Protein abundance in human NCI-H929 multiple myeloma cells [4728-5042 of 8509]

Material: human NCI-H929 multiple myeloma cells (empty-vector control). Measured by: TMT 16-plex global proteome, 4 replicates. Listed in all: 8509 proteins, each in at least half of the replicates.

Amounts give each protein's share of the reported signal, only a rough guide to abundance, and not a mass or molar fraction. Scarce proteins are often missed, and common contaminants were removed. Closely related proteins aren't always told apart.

- LLGL1, Lethal(2) giant larvae protein homolog 1 [Q15334] [46 ppm]
- PIK3CA, Phosphatidylinositol 4,5-bisphosphate 3-kinase catalytic subunit alpha isoform [P42336] [46 ppm]
- PGGHG, Protein-glucosylgalactosylhydroxylysine glucosidase [Q32M88] [46 ppm]
- PRKAR2B, cAMP-dependent protein kinase type II-beta regulatory subunit [P31323] [46 ppm]
- GSTM3, Glutathione S-transferase Mu 3 [P21266] [46 ppm]
- CSNK1G2, Casein kinase I isoform gamma-2 [P78368] [46 ppm]
- ZBTB1, Zinc finger and BTB domain-containing protein 1 [Q9Y2K1] [46 ppm]
- CHCHD10, Coiled-coil-helix-coiled-coil-helix domain-containing protein 10, mitochondrial [Q8WYQ3] [46 ppm]
- PCIF1, mRNA (2'-O-methyladenosine-N(6)-)-methyltransferase [Q9H4Z3] [46 ppm]
- UBAP1, Ubiquitin-associated protein 1 [Q9NZ09] [46 ppm]
- CCM2, Cerebral cavernous malformations 2 protein [Q9BSQ5] [46 ppm]
- MSL2, E3 ubiquitin-protein ligase MSL2 [Q9HCI7] [45 ppm]
- TFDP1, Transcription factor Dp-1 [Q14186] [45 ppm]
- RGS10, Regulator of G-protein signaling 10 [O43665] [45 ppm]
- HMGXB4, HMG domain-containing protein 4 [Q9UGU5] [45 ppm]
- GOLGA7, Golgin subfamily A member 7 [Q7Z5G4] [45 ppm]
- PIP5K1A, Phosphatidylinositol 4-phosphate 5-kinase type-1 alpha [Q99755] [45 ppm]
- SHMT1, Serine hydroxymethyltransferase, cytosolic [P34896] [45 ppm]
- HSPBP1, Hsp70-binding protein 1 [Q9NZL4] [45 ppm]
- TTC19, Tetratricopeptide repeat protein 19, mitochondrial [Q6DKK2] [45 ppm]
- INTS9, Integrator complex subunit 9 [Q9NV88] [45 ppm]
- AGA, N(4)-(beta-N-acetylglucosaminyl)-L-asparaginase [P20933] [45 ppm]
- STX7, Syntaxin-7 [O15400] [45 ppm]
- MRPL30, Large ribosomal subunit protein uL30m [Q8TCC3] [45 ppm]
- CNOT4, CCR4-NOT transcription complex subunit 4 [O95628] [45 ppm]
- AMFR, E3 ubiquitin-protein ligase AMFR [Q9UKV5] [45 ppm]
- JPH1, Junctophilin-1 [Q9HDC5] [45 ppm]
- GIT1, ARF GTPase-activating protein GIT1 [Q9Y2X7] [45 ppm]
- AMDHD2, N-acetylglucosamine-6-phosphate deacetylase [Q9Y303] [45 ppm]
- NPC2, NPC intracellular cholesterol transporter 2 [P61916] [45 ppm]
- S100A10, Protein S100-A10 [P60903] [45 ppm]
- PLEKHF2, Pleckstrin homology domain-containing family F member 2 [Q9H8W4] [45 ppm]
- RIMOC1, RAB7A-interacting MON1-CCZ1 complex subunit 1 [A6NDU8] [45 ppm]
- MMGT1, ER membrane protein complex subunit 5 [Q8N4V1] [45 ppm]
- SMYD3, Histone-lysine N-methyltransferase SMYD3 [Q9H7B4] [45 ppm]
- WDR45, WD repeat domain phosphoinositide-interacting protein 4 [Q9Y484] [45 ppm]
- RNF5, E3 ubiquitin-protein ligase RNF5 [Q99942] [45 ppm]
- AP4B1, AP-4 complex subunit beta-1 [Q9Y6B7] [45 ppm]
- LMAN2L, VIP36-like protein [Q9H0V9] [45 ppm]
- UQCC2, Ubiquinol-cytochrome c reductase complex assembly factor 2 [Q9BRT2] [45 ppm]
- DFFB, DNA fragmentation factor subunit beta [O76075] [45 ppm]
- LSM1, U6 snRNA-associated Sm-like protein LSm1 [O15116] [45 ppm]
- ATG4A, Cysteine protease ATG4A [Q8WYN0] [45 ppm]
- FNBP1, Formin-binding protein 1 [Q96RU3] [45 ppm]
- CTSC, Dipeptidyl peptidase 1 [P53634] [45 ppm]
- NOPCHAP1, NOP protein chaperone 1 [Q8N5I9] [45 ppm]
- CYTH1, Cytohesin-1 [Q15438] [45 ppm]
- MAP2K4, Dual specificity mitogen-activated protein kinase kinase 4 [P45985] [45 ppm]
- RETREG3, Reticulophagy regulator 3 [Q86VR2] [45 ppm]
- C18orf21, UPF0711 protein C18orf21 [Q32NC0] [45 ppm]
- CD55, Complement decay-accelerating factor [P08174] [45 ppm]
- MAPKAPK5, MAP kinase-activated protein kinase 5 [Q8IW41] [45 ppm]
- RP2, Protein XRP2 [O75695] [44 ppm]
- THOC7, THO complex subunit 7 [Q6I9Y2] [44 ppm]
- ERLIN1, Erlin-1 [O75477] [44 ppm]
- ZKSCAN8, Zinc finger protein with KRAB and SCAN domains 8 [Q15776] [44 ppm]
- BTBD1, BTB/POZ domain-containing protein 1 [Q9H0C5] [44 ppm]
- LMF2, Lipase maturation factor 2 [Q9BU23] [44 ppm]
- GSTCD, Glutathione S-transferase C-terminal domain-containing protein [Q8NEC7] [44 ppm]
- CNOT6L, CCR4-NOT transcription complex subunit 6-like [Q96LI5] [44 ppm]
- TAF6L, TAF6-like RNA polymerase II p300/CBP-associated factor-associated factor 65 kDa subunit 6L [Q9Y6J9] [44 ppm]
- FRA10AC1, Protein FRA10AC1 [Q70Z53] [44 ppm]
- EMC4, ER membrane protein complex subunit 4 [Q5J8M3] [44 ppm]
- CIAO3, Cytosolic iron-sulfur assembly component 3 [Q9H6Q4] [44 ppm]
- SYNJ2, Synaptojanin-2 [O15056] [44 ppm]
- RABEPK, Rab9 effector protein with kelch motifs [Q7Z6M1] [44 ppm]
- ERICH1, Glutamate-rich protein 1 [Q86X53] [44 ppm]
- KGD4, Alpha-ketoglutarate dehydrogenase component 4 [P82909] [44 ppm]
- PDLIM7, PDZ and LIM domain protein 7 [Q9NR12] [44 ppm]
- ATXN1, Ataxin-1 [P54253] [44 ppm]
- TMEM109, Voltage-gated monoatomic cation channel TMEM109 [Q9BVC6] [44 ppm]
- SLBP, Histone RNA hairpin-binding protein [Q14493] [44 ppm]
- MTNAP1, Mitochondrial nucleoid-associated protein 1 [Q9BSJ5] [44 ppm]
- MAP4K4, Mitogen-activated protein kinase kinase kinase kinase 4 [O95819] [44 ppm]
- SP110, Sp110 nuclear body protein [Q9HB58] [44 ppm]
- VTI1B, Vesicle transport through interaction with t-SNAREs homolog 1B [Q9UEU0] [44 ppm]
- KANSL3, KAT8 regulatory NSL complex subunit 3 [Q9P2N6] [44 ppm]
- RUSC1, AP-4 complex accessory subunit RUSC1 [Q9BVN2] [44 ppm]
- SLC30A7, Zinc transporter 7 [Q8NEW0] [44 ppm]
- WDR59, GATOR2 complex protein WDR59 [Q6PJI9] [44 ppm]
- TSTD1, Thiosulfate:glutathione sulfurtransferase [Q8NFU3] [44 ppm]
- RPUSD3, Mitochondrial mRNA pseudouridine synthase RPUSD3 [Q6P087] [44 ppm]
- C2orf69, Mitochondrial protein C2orf69 [Q8N8R5] [44 ppm]
- DNAJC30, DnaJ homolog subfamily C member 30, mitochondrial [Q96LL9] [44 ppm]
- OVCA2, Esterase OVCA2 [Q8WZ82] [44 ppm]
- RGPD3, RanBP2-like and GRIP domain-containing protein 3 [A6NKT7] [44 ppm]
- UAP1L1, UDP-N-acetylhexosamine pyrophosphorylase-like protein 1 [Q3KQV9] [44 ppm]
- ST6GAL1, Beta-galactoside alpha-2,6-sialyltransferase 1 [P15907] [44 ppm]
- USP1, Ubiquitin carboxyl-terminal hydrolase 1 [O94782] [44 ppm]
- MRS2, Magnesium transporter MRS2 homolog, mitochondrial [Q9HD23] [44 ppm]
- ELMO2, Engulfment and cell motility protein 2 [Q96JJ3] [44 ppm]
- STARD7, StAR-related lipid transfer protein 7, mitochondrial [Q9NQZ5] [44 ppm]
- CARD8, Caspase recruitment domain-containing protein 8 [Q9Y2G2] [44 ppm]
- MED26, Mediator of RNA polymerase II transcription subunit 26 [O95402] [44 ppm]
- SERPINI1, Neuroserpin [Q99574] [44 ppm]
- ZFP62, Zinc finger protein 62 homolog [Q8NB50] [44 ppm]
- LRRC41, Leucine-rich repeat-containing protein 41 [Q15345] [44 ppm]
- ST14, Suppressor of tumorigenicity 14 protein [Q9Y5Y6] [44 ppm]
- CEMIP2, Cell surface hyaluronidase CEMIP2 [Q9UHN6] [43 ppm]
- TOR1B, Torsin-1B [O14657] [43 ppm]
- UBAC2, Ubiquitin-associated domain-containing protein 2 [Q8NBM4] [43 ppm]
- CCDC6, Coiled-coil domain-containing protein 6 [Q16204] [43 ppm]
- ZBTB2, Zinc finger and BTB domain-containing protein 2 [Q8N680] [43 ppm]
- HDAC6, Protein deacetylase HDAC6 [Q9UBN7] [43 ppm]
- YY2, Transcription factor YY2 [O15391] [43 ppm]
- DYRK1A, Dual specificity tyrosine-phosphorylation-regulated kinase 1A [Q13627] [43 ppm]
- PTRHD1, Putative peptidyl-tRNA hydrolase PTRHD1 [Q6GMV3] [43 ppm]
- GNPNAT1, Glucosamine 6-phosphate N-acetyltransferase [Q96EK6] [43 ppm]
- DLG3, Disks large homolog 3 [Q92796] [43 ppm]
- PARVB, Beta-parvin [Q9HBI1] [43 ppm]
- MLST8, Target of rapamycin complex subunit LST8 [Q9BVC4] [43 ppm]
- SCO1, Protein SCO1 homolog, mitochondrial [O75880] [43 ppm]
- HPS3, BLOC-2 complex member HPS3 [Q969F9] [43 ppm]
- ERCC6L2, DNA excision repair protein ERCC-6-like 2 [Q5T890] [43 ppm]
- PTPN9, Tyrosine-protein phosphatase non-receptor type 9 [P43378] [43 ppm]
- CASP6, Caspase-6 [P55212] [43 ppm]
- ZC3H8, Zinc finger CCCH domain-containing protein 8 [Q8N5P1] [43 ppm]
- PLK1, Serine/threonine-protein kinase PLK1 [P53350] [43 ppm]
- HAUS8, HAUS augmin-like complex subunit 8 [Q9BT25] [43 ppm]
- TARBP2, RISC-loading complex subunit TARBP2 [Q15633] [43 ppm]
- APBB1, Amyloid beta precursor protein binding family B member 1 [O00213] [43 ppm]
- VAMP3, Vesicle-associated membrane protein 3 [Q15836] [43 ppm]
- CCDC91, Coiled-coil domain-containing protein 91 [Q7Z6B0] [43 ppm]
- VPS29, Vacuolar protein sorting-associated protein 29 [Q9UBQ0] [43 ppm]
- SPRYD4, SPRY domain-containing protein 4 [Q8WW59] [43 ppm]
- LIN7C, Protein lin-7 homolog C [Q9NUP9] [43 ppm]
- WDFY3, WD repeat and FYVE domain-containing protein 3 [Q8IZQ1] [43 ppm]
- GBA2, Non-lysosomal glucosylceramidase [Q9HCG7] [43 ppm]
- ADAMTS15, A disintegrin and metalloproteinase with thrombospondin motifs 15 [Q8TE58] [43 ppm]
- HAUS4, HAUS augmin-like complex subunit 4 [Q9H6D7] [43 ppm]
- CLCN2, Chloride channel protein 2 [P51788] [43 ppm]
- CHMP2B, Charged multivesicular body protein 2b [Q9UQN3] [43 ppm]
- EIF2B2, Translation initiation factor eIF2B subunit beta [P49770] [43 ppm]
- CEP44, Centrosomal protein of 44 kDa [Q9C0F1] [43 ppm]
- ANKRD27, Ankyrin repeat domain-containing protein 27 [Q96NW4] [43 ppm]
- CHKB, Choline/ethanolamine kinase [Q9Y259] [43 ppm]
- GDAP1, Ganglioside-induced differentiation-associated protein 1 [Q8TB36] [43 ppm]
- TRAPPC4, Trafficking protein particle complex subunit 4 [Q9Y296] [43 ppm]
- SLC39A14, Metal cation symporter ZIP14 [Q15043] [43 ppm]
- TCEAL1, Transcription elongation factor A protein-like 1 [Q15170] [43 ppm]
- ARMH3, Armadillo-like helical domain-containing protein 3 [Q5T2E6] [43 ppm]
- SYNJ1, Synaptojanin-1 [O43426] [43 ppm]
- NDUFB9, NADH dehydrogenase [ubiquinone] 1 beta subcomplex subunit 9 [Q9Y6M9] [43 ppm]
- TRA2A, Transformer-2 protein homolog alpha [Q13595] [43 ppm]
- SF3B4, Splicing factor 3B subunit 4 [Q15427] [43 ppm]
- PAAF1, Proteasomal ATPase-associated factor 1 [Q9BRP4] [43 ppm]
- MRPS18A, Large ribosomal subunit protein mL66 [Q9NVS2] [43 ppm]
- ABHD4, (Lyso)-N-acylphosphatidylethanolamine lipase [Q8TB40] [43 ppm]
- GLTP, Glycolipid transfer protein [Q9NZD2] [43 ppm]
- ITGB2, Integrin beta-2 [P05107] [43 ppm]
- POFUT2, GDP-fucose protein O-fucosyltransferase 2 [Q9Y2G5] [43 ppm]
- DNAJC5, DnaJ homolog subfamily C member 5 [Q9H3Z4] [43 ppm]
- CDCA8, Borealin [Q53HL2] [43 ppm]
- FRMD6, FERM domain-containing protein 6 [Q96NE9] [43 ppm]
- PHLDB3, Pleckstrin homology-like domain family B member 3 [Q6NSJ2] [43 ppm]
- TRAPPC10, Trafficking protein particle complex subunit 10 [P48553] [43 ppm]
- KANSL1, KAT8 regulatory NSL complex subunit 1 [Q7Z3B3] [42 ppm]
- MRPL10, Large ribosomal subunit protein uL10m [Q7Z7H8] [42 ppm]
- TXNDC12, Thioredoxin domain-containing protein 12 [O95881] [42 ppm]
- GSN, Gelsolin [P06396] [42 ppm]
- MRPL55, Large ribosomal subunit protein mL55 [Q7Z7F7] [42 ppm]
- TRAF3, TNF receptor-associated factor 3 [Q13114] [42 ppm]
- GANC, Neutral alpha-glucosidase C [Q8TET4] [42 ppm]
- MAST2, Microtubule-associated serine/threonine-protein kinase 2 [Q6P0Q8] [42 ppm]
- SMIM20, Small integral membrane protein 20 [Q8N5G0] [42 ppm]
- SERINC1, Serine incorporator 1 [Q9NRX5] [42 ppm]
- CDAN1, Codanin-1 [Q8IWY9] [42 ppm]
- ATG16L1, Autophagy-related protein 16-1 [Q676U5] [42 ppm]
- SEC14L1, SEC14-like protein 1 [Q92503] [42 ppm]
- IFI30, Gamma-interferon-inducible lysosomal thiol reductase [P13284] [42 ppm]
- IPO8, Importin-8 [O15397] [42 ppm]
- TENT2, Poly(A) RNA polymerase GLD2 [Q6PIY7] [42 ppm]
- NAXD, ATP-dependent (S)-NAD(P)H-hydrate dehydratase [Q8IW45] [42 ppm]
- KIF1C, Kinesin-like protein KIF1C [O43896] [42 ppm]
- TRIP6, Thyroid receptor-interacting protein 6 [Q15654] [42 ppm]
- FAM118A, Protein FAM118A [Q9NWS6] [42 ppm]
- SLC47A1, Multidrug and toxin extrusion protein 1 [Q96FL8] [42 ppm]
- GTF2H4, General transcription factor IIH subunit 4 [Q92759] [42 ppm]
- MRPL53, Large ribosomal subunit protein mL53 [Q96EL3] [42 ppm]
- MRPL42, Large ribosomal subunit protein mL42 [Q9Y6G3] [42 ppm]
- NUBP1, Cytosolic Fe-S cluster assembly factor NUBP1 [P53384] [42 ppm]
- PHF23, PHD finger protein 23 [Q9BUL5] [42 ppm]
- FBXO22, F-box only protein 22 [Q8NEZ5] [42 ppm]
- TAMM41, Phosphatidate cytidylyltransferase, mitochondrial [Q96BW9] [42 ppm]
- PPIL1, Peptidyl-prolyl cis-trans isomerase-like 1 [Q9Y3C6] [42 ppm]
- PAFAH2, Platelet-activating factor acetylhydrolase 2, cytoplasmic [Q99487] [42 ppm]
- DEPDC5, GATOR1 complex protein DEPDC5 [O75140] [42 ppm]
- POLR2J/POLR2J3, DNA-directed RNA polymerase II subunit RPB11-a [P52435] [42 ppm]
- RBL1, Retinoblastoma-like protein 1 [P28749] [42 ppm]
- RAB3IP, Rab-3A-interacting protein [Q96QF0] [42 ppm]
- WASHC2C, WASH complex subunit 2C [Q9Y4E1] [42 ppm]
- UBL7, Ubiquitin-like protein 7 [Q96S82] [42 ppm]
- TMEM192, Transmembrane protein 192 [Q8IY95] [42 ppm]
- BRWD1, Bromodomain and WD repeat-containing protein 1 [Q9NSI6] [42 ppm]
- EFCAB14, EF-hand calcium-binding domain-containing protein 14 [O75071] [42 ppm]
- GINS4, DNA replication complex GINS protein SLD5 [Q9BRT9] [42 ppm]
- ARFRP1, ADP-ribosylation factor-related protein 1 [Q13795] [42 ppm]
- CLIC5, Chloride intracellular channel protein 5 [Q9NZA1] [42 ppm]
- MRPL33, Large ribosomal subunit protein bL33m [O75394] [42 ppm]
- DNAJB14, DnaJ homolog subfamily B member 14 [Q8TBM8] [42 ppm]
- MYDGF, Myeloid-derived growth factor [Q969H8] [42 ppm]
- CNPY2, Canopy FGF signaling regulator 2 [F8VXJ7] [42 ppm]
- AMACR, Alpha-methylacyl-CoA racemase [Q9UHK6] [42 ppm]
- SEC62, Translocation protein SEC62 [Q99442] [42 ppm]
- C1orf21, Uncharacterized protein C1orf21 [Q9H246] [42 ppm]
- PPP1R16B, Protein phosphatase 1 regulatory inhibitor subunit 16B [Q96T49] [42 ppm]
- DNMT3A, DNA (cytosine-5)-methyltransferase 3A [Q9Y6K1] [42 ppm]
- NSUN4, 5-cytosine rRNA methyltransferase NSUN4 [Q96CB9] [41 ppm]
- MED18, Mediator of RNA polymerase II transcription subunit 18 [Q9BUE0] [41 ppm]
- PPP1R9A, Neurabin-1 [Q9ULJ8] [41 ppm]
- SLC7A5, Large neutral amino acids transporter small subunit 1 [Q01650] [41 ppm]
- GFUS, GDP-L-fucose synthase [Q13630] [41 ppm]
- BOLA3, BolA-like protein 3 [Q53S33] [41 ppm]
- ZSWIM8, Zinc finger SWIM domain-containing protein 8 [A7E2V4] [41 ppm]
- ISOC2, Isochorismatase domain-containing protein 2 [Q96AB3] [41 ppm]
- DTNA, Dystrobrevin alpha [Q9Y4J8] [41 ppm]
- SEC11A, Signal peptidase complex catalytic subunit SEC11A [P67812] [41 ppm]
- MTERF3, Transcription termination factor 3, mitochondrial [Q96E29] [41 ppm]
- NFATC3, Nuclear factor of activated T-cells, cytoplasmic 3 [Q12968] [41 ppm]
- MRPL9, Large ribosomal subunit protein bL9m [Q9BYD2] [41 ppm]
- ZFP64, Zinc finger protein 64 [Q9NTW7] [41 ppm]
- ARL14EP, ARL14 effector protein [Q8N8R7] [41 ppm]
- CDK17, Cyclin-dependent kinase 17 [Q00537] [41 ppm]
- CRK, Adapter molecule crk [P46108] [41 ppm]
- RAI14, Ankycorbin [Q9P0K7] [41 ppm]
- MAPK8IP3, C-Jun-amino-terminal kinase-interacting protein 3 [Q9UPT6] [41 ppm]
- SLC12A7, Solute carrier family 12 member 7 [Q9Y666] [41 ppm]
- VMA21, Vacuolar ATPase assembly integral membrane protein VMA21 [Q3ZAQ7] [41 ppm]
- MPHOSPH6, M-phase phosphoprotein 6 [Q99547] [41 ppm]
- SESN1, Sestrin-1 [Q9Y6P5] [41 ppm]
- WASHC3, WASH complex subunit 3 [Q9Y3C0] [41 ppm]
- RRP36, Ribosomal RNA processing protein 36 homolog [Q96EU6] [41 ppm]
- SIRT6, NAD-dependent protein deacylase sirtuin-6 [Q8N6T7] [41 ppm]
- P4HA2, Prolyl 4-hydroxylase subunit alpha-2 [O15460] [41 ppm]
- FBXO2, F-box only protein 2 [Q9UK22] [41 ppm]
- AMBRA1, Activating molecule in BECN1-regulated autophagy protein 1 [Q9C0C7] [41 ppm]
- RCCD1, RCC1 domain-containing protein 1 [A6NED2] [41 ppm]
- SLX9, Ribosome biogenesis protein SLX9 homolog [Q9NSI2] [41 ppm]
- FADS1, Acyl-CoA (8-3)-desaturase [O60427] [41 ppm]
- ZNF414, Zinc finger protein 414 [Q96IQ9] [41 ppm]
- CCDC88B, Coiled-coil domain-containing protein 88B [A6NC98] [41 ppm]
- UXT, Protein UXT [Q9UBK9] [41 ppm]
- ARL6IP5, PRA1 family protein 3 [O75915] [41 ppm]
- NUDT16L1, Tudor-interacting repair regulator protein [Q9BRJ7] [41 ppm]
- MRPS16, Small ribosomal subunit protein bS16m [Q9Y3D3] [41 ppm]
- HMG20B, SWI/SNF-related matrix-associated actin-dependent regulator of chromatin subfamily E member 1-related [Q9P0W2] [41 ppm]
- TCP11L1, T-complex protein 11-like protein 1 [Q9NUJ3] [40 ppm]
- SULF2, Extracellular sulfatase Sulf-2 [Q8IWU5] [40 ppm]
- FADS2, Acyl-CoA 6-desaturase [O95864] [40 ppm]
- EBAG9, Receptor-binding cancer antigen expressed on SiSo cells [O00559] [40 ppm]
- RAD51AP1, RAD51-associated protein 1 [Q96B01] [40 ppm]
- CFAP20, Cilia- and flagella-associated protein 20 [Q9Y6A4] [40 ppm]
- SIN3B, Paired amphipathic helix protein Sin3b [O75182] [40 ppm]
- ATG9A, Autophagy-related protein 9A [Q7Z3C6] [40 ppm]
- D2HGDH, D-2-hydroxyglutarate dehydrogenase, mitochondrial [Q8N465] [40 ppm]
- ZNF346, Zinc finger protein 346 [Q9UL40] [40 ppm]
- SUPT20H, Transcription factor SPT20 homolog [Q8NEM7] [40 ppm]
- BMP1, Bone morphogenetic protein 1 [P13497] [40 ppm]
- IDUA, Alpha-L-iduronidase [P35475] [40 ppm]
- ZNG1B, Zinc-regulated GTPase metalloprotein activator 1B [Q8IUF1] [40 ppm]
- TIMM29, Mitochondrial import inner membrane translocase subunit Tim29 [Q9BSF4] [40 ppm]
- MAPKAP1, Target of rapamycin complex 2 subunit MAPKAP1 [Q9BPZ7] [40 ppm]
- UBE2F, NEDD8-conjugating enzyme UBE2F [Q969M7] [40 ppm]
- GALC, Galactocerebrosidase [P54803] [40 ppm]
- HDHD2, Haloacid dehalogenase-like hydrolase domain-containing protein 2 [Q9H0R4] [40 ppm]
- POLD2, DNA polymerase delta subunit 2 [P49005] [40 ppm]
- RPS27/RPS27L, Small ribosomal subunit protein eS27 [P42677] [40 ppm]
- UCKL1, Uridine-cytidine kinase-like 1 [Q9NWZ5] [40 ppm]
- SUPT4H1, Transcription elongation factor SPT4 [P63272] [40 ppm]
- ZC3H6, Zinc finger CCCH domain-containing protein 6 [P61129] [40 ppm]
- RDH13, Retinol dehydrogenase 13 [Q8NBN7] [40 ppm]
- KHNYN, Protein KHNYN [O15037] [40 ppm]
- PYCR3, Pyrroline-5-carboxylate reductase 3 [Q53H96] [40 ppm]
- COX15, Heme A synthase COX15 [Q7KZN9] [40 ppm]
- SELENOK, Selenoprotein K [Q9Y6D0] [40 ppm]
- KCTD9, BTB/POZ domain-containing protein KCTD9 [Q7L273] [40 ppm]
- PTGR2, Prostaglandin reductase 2 [Q8N8N7] [40 ppm]
- TAB1, TGF-beta-activated kinase 1 and MAP3K7-binding protein 1 [Q15750] [40 ppm]
- HS2ST1, Heparan sulfate 2-O-sulfotransferase 1 [Q7LGA3] [40 ppm]
- ACTR5, Actin-related protein 5 [Q9H9F9] [40 ppm]
- VSIR, V-type immunoglobulin domain-containing suppressor of T-cell activation [Q9H7M9] [40 ppm]
- RPA3, Replication protein A 14 kDa subunit [P35244] [40 ppm]
- UFC1, Ubiquitin-fold modifier-conjugating enzyme 1 [Q9Y3C8] [40 ppm]
- WDR76, WD repeat-containing protein 76 [Q9H967] [40 ppm]
- RASAL2, Ras GTPase-activating protein nGAP [Q9UJF2] [40 ppm]
- REL, Proto-oncogene c-Rel [Q04864] [40 ppm]
- SH2B2, SH2B adapter protein 2 [O14492] [40 ppm]
- BAG2, BAG family molecular chaperone regulator 2 [O95816] [40 ppm]
- MAPT, Microtubule-associated protein tau [P10636] [40 ppm]
- ECD, Protein ecdysoneless homolog [O95905] [40 ppm]
- DENND3, DENN domain-containing protein 3 [A2RUS2] [40 ppm]
- CENPQ, Centromere protein Q [Q7L2Z9] [40 ppm]
- MTMR3, Phosphatidylinositol-3,5-bisphosphate 3-phosphatase MTMR3 [Q13615] [40 ppm]
- NCBP2AS2, Protein NCBP2AS2 [Q69YL0] [40 ppm]
- SCD, Stearoyl-CoA desaturase [O00767] [40 ppm]
- GGT7, Glutathione hydrolase 7 [Q9UJ14] [40 ppm]
- MMS22L, Protein MMS22-like [Q6ZRQ5] [40 ppm]
- PGM2L1, Glucose 1,6-bisphosphate synthase [Q6PCE3] [40 ppm]
- RAB9A, Ras-related protein Rab-9A [P51151] [40 ppm]
- SRSF10, Serine/arginine-rich splicing factor 10 [O75494] [40 ppm]
- TMEM63A, Mechanosensitive cation channel TMEM63A [O94886] [40 ppm]
- FBXW4, F-box/WD repeat-containing protein 4 [A0A5F9UQ55] [39 ppm]
- ZCCHC3, Zinc finger CCHC domain-containing protein 3 [Q9NUD5] [39 ppm]
- KIF18B, Kinesin-like protein KIF18B [Q86Y91] [39 ppm]
- ZNF276, Zinc finger protein 276 [Q8N554] [39 ppm]
- SLX4, Structure-specific endonuclease subunit SLX4 [Q8IY92] [39 ppm]
- RETREG2, Reticulophagy regulator 2 [Q8NC44] [39 ppm]
- GALE, UDP-glucose 4-epimerase [Q14376] [39 ppm]
- NT5DC3, 5'-nucleotidase domain-containing protein 3 [Q86UY8] [39 ppm]
- CDCA5, Sororin [Q96FF9] [39 ppm]
- OCIAD2, OCIA domain-containing protein 2 [Q56VL3] [39 ppm]
- PFN2, Profilin-2 [P35080] [39 ppm]
- SERPINE2, Glia-derived nexin [P07093] [39 ppm]
- COMMD1, COMM domain-containing protein 1 [Q8N668] [39 ppm]
- THUMPD2, U6 snRNA (guanine-N(2))-methyltransferase THUMPD2 [Q9BTF0] [39 ppm]